# Bacteroides thetaiotaomicron rpsB (Small ribosomal subunit protein uS2)

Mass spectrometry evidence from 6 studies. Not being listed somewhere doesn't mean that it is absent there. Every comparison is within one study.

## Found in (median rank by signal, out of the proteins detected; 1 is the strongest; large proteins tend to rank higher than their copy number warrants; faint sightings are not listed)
• cultured cells (Bacteroides thetaiotaomicron with Agathobacter rectalis): #39 of 2000 (1 study)
• cultured cells: #46 of 1900 (4 studies, 34 to 120)

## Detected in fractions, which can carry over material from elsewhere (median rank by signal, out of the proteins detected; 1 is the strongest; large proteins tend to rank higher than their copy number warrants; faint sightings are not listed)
• cultured cells, membranes: #5 of 3200 (1 study)

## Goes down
• glucose-6-phosphate dehydrogenase (BT1221) deletion vs wild type — outer membrane vesicles from cultures of Bacteroides thetaiotaomicron VPI-5482 — 12× (n=5)
• rokA deletion in ppGpp0 background vs ppGpp0 alone — whole cells of Bacteroides thetaiotaomicron VPI-5482 — 1.5× (n=6)